**Gallus gallus ABCF3 ATP binding cassette subfamily F member 3 [A0A8V0YXV2]**

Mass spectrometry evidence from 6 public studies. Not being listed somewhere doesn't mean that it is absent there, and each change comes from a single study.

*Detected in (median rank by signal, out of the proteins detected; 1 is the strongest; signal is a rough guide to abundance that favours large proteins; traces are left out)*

* brain — #880 of 6300 (1 study)
* DT40 cells — #1700 of 4100 (1 study)
* chondrogenic micromass culture — #2800 of 5900 (1 study)
* midbrain — #3100 of 5800 (1 study)
* bursa of Fabricius (Gallus gallus with Reticuloendotheliosis virus) — #3300 of 5600 (1 study)
* liver — #3700 of 5300 (1 study)